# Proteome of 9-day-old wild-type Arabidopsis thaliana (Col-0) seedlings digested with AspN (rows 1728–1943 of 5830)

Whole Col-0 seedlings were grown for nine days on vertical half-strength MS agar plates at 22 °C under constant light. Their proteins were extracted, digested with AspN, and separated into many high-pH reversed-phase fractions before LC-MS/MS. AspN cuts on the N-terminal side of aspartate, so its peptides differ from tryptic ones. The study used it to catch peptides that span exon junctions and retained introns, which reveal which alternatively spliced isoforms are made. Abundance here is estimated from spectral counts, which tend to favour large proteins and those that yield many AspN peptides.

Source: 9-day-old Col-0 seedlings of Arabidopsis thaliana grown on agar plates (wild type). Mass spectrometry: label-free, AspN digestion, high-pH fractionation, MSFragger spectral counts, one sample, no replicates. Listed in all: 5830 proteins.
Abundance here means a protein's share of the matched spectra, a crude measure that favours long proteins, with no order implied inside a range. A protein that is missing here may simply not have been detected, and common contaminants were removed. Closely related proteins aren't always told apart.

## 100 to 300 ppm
symbol	accession	name
AAA1	Q9SEX2	Katanin p60 ATPase-containing subunit A1
AARE	Q84LM4	Acylamino-acid-releasing enzyme
ABCC2	Q42093	ABC transporter C family member 2
ABCF3	Q8H0V6	ABC transporter F family member 3
ACC1	Q38970	Acetyl-CoA carboxylase 1
ACLA-1	Q9SGY2	ATP-citrate synthase alpha chain protein 1
AGD5	Q9FL69	ADP-ribosylation factor GTPase-activating protein AGD5
AGD7	O80925	ADP-ribosylation factor GTPase-activating protein AGD7
ALAAT2	Q9LDV4	Alanine aminotransferase 2, mitochondrial
ALDH3F1	Q70E96	Aldehyde dehydrogenase family 3 member F1
APR1	P92979	5'-adenylylsulfate reductase 1, chloroplastic
APUM5	Q9LJX4	Pumilio homolog 5
ARGAH1	P46637	Arginase 1, mitochondrial
ARP2	Q9LSD6	Actin-related protein 2
At1g02080	AT1G02080	Uncharacterized protein At1g02080
At1g04430	Q940J9	Probable methyltransferase PMT8
At1g08580	AT1G08580	(thale cress) hypothetical protein
At1g09870	AT1G09870	Multiple inositol polyphosphate phosphatase 1
At1g14820	AT1G14820	AT1G14820 protein
At1g21770	AT1G21770	Acyl-CoA N-acyltransferases (NAT) superfamily protein
At1g24160	AT1G24160	Uncharacterized protein
At1g29470	Q6NPR7	Probable methyltransferase PMT24
At1g51730	AT1G51730	Ubiquitin-conjugating enzyme family protein
At1g52360	Q9C827	Coatomer subunit beta'-2
At1g59710	AT1G59710	Actin cross-linking protein (DUF569)
At1g62640	P49243	Beta-ketoacyl-[acyl-carrier-protein] synthase III, chloroplastic
At1g66130	AT1G66130	NAD(P)-binding Rossmann-fold superfamily protein
At1g66530	Q9C713	Arginine--tRNA ligase, cytoplasmic
At1g69510	AT1G69510	cAMP-regulated phosphoprotein 19-related protein
At1g70570	AT1G70570	Anthranilate phosphoribosyltransferase
At1g72640	AT1G72640	At1g72640
At2g03430	AT2G03430	Putative ankyrin
At2g05830	Q9ZUG4	Methylthioribose-1-phosphate isomerase
At2g14880	AT2G14880	DM2 domain-containing protein
At2g20060	AT2G20060	Large ribosomal subunit protein uL4m
At2g20280	Q9SK74	Zinc finger CCCH domain-containing protein 21
At2g25430	Q8LF20	Putative clathrin assembly protein At2g25430
At2g30170	O64730	Probable protein phosphatase 2C 26
At2g31740	AT2G31740	S-adenosyl-L-methionine-dependent methyltransferases superfamily protein
At2g37540	AT2G37540	NAD(P)-binding Rossmann-fold superfamily protein
At2g38680	AT2G38680	5'-nucleotidase
At3g03130	AT3G03130	LisH domain-like protein
At3g03560	AT3G03560	Uncharacterized protein
At3g04500	AT3G04500	(thale cress) hypothetical protein
At3g05070	AT3G05070	At3g05070
At3g09350	AT3G09350	Fes1A
At3g12260	Q9LHI0	NADH dehydrogenase [ubiquinone] 1 alpha subcomplex subunit 6
At3g13990	AT3G13990	GBF-interacting protein 1 N-terminal domain-containing protein
At3g15360	Q9SEU6	Thioredoxin M4, chloroplastic
At3g17520	AT3G17520	Late embryogenesis abundant protein (LEA) family protein
At3g19900	AT3G19900	AT3G19900 protein
At3g19950	Q8LPN7	E3 ubiquitin-protein ligase RING1-like
At3g29760	AT3G29760	Mitochondrial import inner membrane translocase subunit TIM50
At3g47910	AT3G47910	USP domain-containing protein
At3g53970	Q9M330	Probable proteasome inhibitor
At3g57050	P53780	Cystathionine beta-lyase, chloroplastic
At4g09670	Q9SZ83	Uncharacterized oxidoreductase At4g09670
At4g14200	AT4G14200	Uncharacterized protein At4g14200
At4g18905	AT4G18905	Transducin/WD40 repeat-like superfamily protein
At4g26450	P0CB21	Uncharacterized protein At4g26450
At4g28990	AT4G28990	(thale cress) hypothetical protein
At4g34920	AT4G34920	Phosphatidylinositol-specific phospholipase C X domain-containing protein
At5g01390	AT5G01390	J domain-containing protein
At5g10920	Q9LEU8	Argininosuccinate lyase, chloroplastic
At5g13260	AT5G13260	Coiled-coil domain-containing protein SCD2
At5g13970	AT5G13970	U5 small nuclear ribonucleoprotein TSSC4
At5g22040	AT5G22040	At5g22040
At5g22480	AT5G22480	Zinc finger ZPR1-type domain-containing protein
At5g27410	Q9ASR4	Branched-chain-amino-acid aminotransferase-like protein 2
At5g45510	Q8VZC7	Probable disease resistance protein At5g45510
At5g48480	Q9LV66	Uncharacterized protein At5g48480
At5g48790	AT5G48790	LOW PSII ACCUMULATION protein (DUF1995)
At5g52530	AT5G52530	Dentin sialophosphoprotein-like protein
At5g55530	AT5G55530	(thale cress) hypothetical protein
ATXR2	Q5PP37	Histone-lysine N-methyltransferase ATXR2
BBD1	Q9FWS6	Bifunctional nuclease 1
BGLU16	Q9M1D0	Beta-glucosidase 16
BGLU25	O82772	Probable inactive beta-glucosidase 25
BIG	Q9SRU2	Auxin transport protein BIG
BIO2	P54967	Biotin synthase, mitochondrial
BOP1	F4IH25	Ribosome biogenesis protein BOP1 homolog
BSL1	Q8L7U5	Serine/threonine-protein phosphatase BSL1
CAMTA3	Q8GSA7	Calmodulin-binding transcription activator 3
CBSCBSPB3	Q9LF97	CBS domain-containing protein CBSCBSPB3
CBSDUF2	Q4V3C7	DUF21 domain-containing protein At4g14230
CBSX1	O23193	CBS domain-containing protein CBSX1, chloroplastic
CCD4	O49675	Probable carotenoid cleavage dioxygenase 4, chloroplastic
CCT8	Q94K05	T-complex protein 1 subunit theta
CESA9	Q9SJ22	Probable cellulose synthase A catalytic subunit 9 [UDP-forming]
CID11	Q9LPI5	Polyadenylate-binding protein-interacting protein 11
CLPP4	Q94B60	ATP-dependent Clp protease proteolytic subunit 4, chloroplastic
COG7	Q9FGN0	Conserved oligomeric Golgi complex subunit 7
CRWN1	F4HRT5	Protein CROWDED NUCLEI 1
CRY1	Q43125	Cryptochrome-1
CTI1	AT1G42960	Carboxyltransferase Interactor1
CYCT1-4	Q8GYM6	Cyclin-T1-4
CYOP	Q949P2	Probable cytosolic oligopeptidase A
CYTB5-E	Q42342	Cytochrome b5 isoform E
DEM1	AT4G33400	DEFECTIVE EMBRYO AND MERISTEMS 1
DGP3	Q8H1F6	DAR GTPase 3, chloroplastic
DHAPRD	Q9SCX9	Glycerol-3-phosphate dehydrogenase [NAD(+)] 1, chloroplastic
DMT1	P34881	DNA (cytosine-5)-methyltransferase 1
E6L1	AT2G33850	E6-like 1
ECA2	O23087	Calcium-transporting ATPase 2, endoplasmic reticulum-type
EDD1	Q8L785	Glycine--tRNA ligase, chloroplastic/mitochondrial 2
EDR1	Q9FPR3	Serine/threonine-protein kinase EDR1
ELC	Q9LHG8	Protein ELC
FBA6	Q9SJQ9	Fructose-bisphosphate aldolase 6, cytosolic
FKBP20-2	Q0WRJ7	Peptidyl-prolyl cis-trans isomerase FKBP20-2, chloroplastic
FKFBP	Q9MB58	6-phosphofructo-2-kinase/fructose-2,6-bisphosphatase
FMOGS-OX5	A8MRX0	Flavin-containing monooxygenase FMO GS-OX5
FTSH1	Q39102	ATP-dependent zinc metalloprotease FTSH 1, chloroplastic
GAD1	Q42521	Glutamate decarboxylase 1
GAMMACA1	Q9FWR5	Gamma carbonic anhydrase 1, mitochondrial
GC1	Q8S8N9	Golgin candidate 1
GC6	B0F9L4	Golgin candidate 6
GDPDL1	Q7Y208	Glycerophosphodiester phosphodiesterase GDPDL1
GDPDL4	Q9FJ62	Glycerophosphodiester phosphodiesterase GDPDL4
GER2	Q9LMU0	Putative GDP-L-fucose synthase 2
GLP4	P94014	Germin-like protein subfamily 2 member 1
GRV2	F4IVL6	DnaJ homolog subfamily C GRV2
GSH1	P46309	Glutamate--cysteine ligase, chloroplastic
GULLO2	Q6NQ66	L-gulonolactone oxidase 2
HBP5	AT5G20140	haem-binding protein 5
HBS1	AT5G10630	Super Killer 7, Hsp70 subfamily B Suppressor 1
HDC1	AT5G08450.1	Histone Deacetylation Complex 1, RXT3-like
Hflx	AT5G57960.1	
HIPP26	Q9SZN7	Heavy metal-associated isoprenylated plant protein 26
HMGB1	O49595	High mobility group B protein 1
IDD5	Q9ZUL3	Protein indeterminate-domain 5, chloroplastic
IJ	Q9LDY9	Protein Iojap, chloroplastic
IREH1	F4J6F6	Probable serine/threonine protein kinase IREH1
IVD	Q9SWG0	Isovaleryl-CoA dehydrogenase, mitochondrial
JJJ1	Q9C911	DNAJ protein JJJ1 homolog
KLCR1	O81629	Protein KINESIN LIGHT CHAIN-RELATED 1
KOR	Q38890	Endoglucanase 25
LACS9	Q9CAP8	Long chain acyl-CoA synthetase 9, chloroplastic
MAP70.2	Q8L7S4	Microtubule-associated protein 70-2
MDAR3	Q9SR59	Monodehydroascorbate reductase 3
MENB	Q8GYN9	1,4-dihydroxy-2-naphthoyl-CoA synthase, peroxisomal
MPP10	Q9FJY5	M phase phosphoprotein 10
MSR1	Q9LU40	Protein MANNAN SYNTHESIS-RELATED 1
MSRA3	Q9LY14	Peptide methionine sulfoxide reductase A3
NAA20	Q8LGI8	N-terminal acetyltransferase B complex catalytic subunit NAA20
NADKC	Q0WUY1	Calmodulin calcium-dependent NAD kinase
NRPB4	O48890	DNA-directed RNA polymerase II subunit 4
NUDT15	Q8GYB1	Nudix hydrolase 15, mitochondrial
NUP35	O04326	Nuclear pore complex protein NUP35
NUP82	AT5G20200	NUCLEOPORIN 82
P58IPK	Q9LYW9	DnaJ protein P58IPK homolog
PAB	Q94JY0	Protein IN CHLOROPLAST ATPASE BIOGENESIS, chloroplastic
PAB1	O23708	Proteasome subunit alpha type-2-A
PAI2	Q42527	N-(5'-phosphoribosyl)anthranilate isomerase 2, chloroplastic
PAL1	P35510	Phenylalanine ammonia-lyase 1
PEL1	Q9ZT87	Protein PELOTA 1
PER23	O80912	Peroxidase 23
PER72	Q9FJZ9	Peroxidase 72
PEX6	Q8RY16	Peroxisomal ATPase PEX6
PFD6	Q2HIK4	Prefoldin subunit 6
PGD1	Q9SH69	6-phosphogluconate dehydrogenase, decarboxylating 1, chloroplastic
PH1	Q9ST43	Pleckstrin homology domain-containing protein 1
PHOT1	O48963	Phototropin-1
PME18	Q1JPL7	Pectinesterase/pectinesterase inhibitor 18
PMI2	Q9C9N6	Protein PLASTID MOVEMENT IMPAIRED 2
PP16-2	Q9C8S6	16 kDa phloem protein 2
PRR2	Q9SVP6	Pinoresinol reductase 2
PTAC13	AT3G09210	plastid transcriptionally active 13
PTAC6	Q9XI19	PLASTID TRANSCRIPTIONALLY ACTIVE protein 6, chloroplastic
PTEN2A	Q9LT75	Phosphatidylinositol 3,4,5-trisphosphate 3-phosphatase and protein-tyrosine-phosphatase PTEN2A
PTST	F4KFB3	Protein PTST homolog 3, chloroplastic
RAE1	Q38942	Protein RAE1
RAF28	AT4G31170	RAF-like MAPKKK 28
REC3	F4HZK4	Protein REDUCED CHLOROPLAST COVERAGE 3
RECA	Q39199	DNA repair protein recA homolog 1, chloroplastic
RGGA	O23523	RGG repeats nuclear RNA binding protein A
RH50	Q8GUG7	DEAD-box ATP-dependent RNA helicase 50
RPL13AD	Q9FKC0	Large ribosomal subunit protein uL13w
RPL7A	Q9SAI5	Large ribosomal subunit protein uL30z
RPL9	P25864	Large ribosomal subunit protein bL9c
rps12-A	P62126	Small ribosomal subunit protein uS12cz/uS12cy
S-ACP-DES5	Q9M879	Stearoyl-[acyl-carrier-protein] 9-desaturase 5, chloroplastic
SCAMP4	Q9C6X2	Secretory carrier-associated membrane protein 4
SEOA	Q93XX2	Protein SIEVE ELEMENT OCCLUSION A
SGT1B	Q9SUT5	Protein SGT1 homolog B
SMU1	Q8W117	Suppressor of mec-8 and unc-52 protein homolog 1
SPP2	Q9SJ66	Probable sucrose-phosphatase 2
SS3	F4IAG2	Starch synthase 3, chloroplastic/amyloplastic
SSL12	P94111	Protein STRICTOSIDINE SYNTHASE-LIKE 12
SSU3	Q9LYT7	3-isopropylmalate dehydratase small subunit 3
STR11	Q0WWT7	Rhodanese-like domain-containing protein 11, chloroplastic
SUN1	Q9FF75	SUN domain-containing protein 1
SUO	AT3G48050.1	'shuttle' in chinese
SWA2	F4IDC2	Protein SLOW WALKER 2
SWAP70	AT2G30880	
TAF15B	Q94KD0	Transcription initiation factor TFIID subunit 15b
TIM	Q9SKP6	Triosephosphate isomerase, chloroplastic
TOL6	O80910	TOM1-like protein 6
TOL9	Q8L860	TOM1-like protein 9
TRM9	Q94A09	tRNA (carboxymethyluridine(34)-5-O)-methyltransferase
TUBG1	P38557	Tubulin gamma-1 chain
TWD40-1	AT3G50590.1	
UBC5	P42749	Ubiquitin-conjugating enzyme E2 5
UBN1	Q8RX78	Ubinuclein-1
UGT74D1	Q9SKC5	UDP-glycosyltransferase 74D1
UGT74F2	O22822	UDP-glycosyltransferase 74F2
UKL3	Q8VYB2	Uridine kinase-like protein 3
UPF2	F4IUX6	Regulator of nonsense transcripts UPF2
UPL1	Q8GY23	E3 ubiquitin-protein ligase UPL1
VPS20.2	Q9FY89	Vacuolar protein sorting-associated protein 20 homolog 2
WAP	O64584	WPP domain-associated protein
WIN2	Q8RXV3	Probable protein phosphatase 2C 59
WSS1B	AT5G35690.1	Wss1/SPRTN type repair protease B
XK2	Q949W8	Xylulose kinase 2
XPO1	Q9SMV6	Protein EXPORTIN 1A
ycf2-A	P56786	Protein Ycf2
ZRF1b	AT5G06110	ZUOTIN-RELATED FACTOR 1b, gonidialess A/Zuotin related factor A2, gonidialess A/Zuotin related factor A1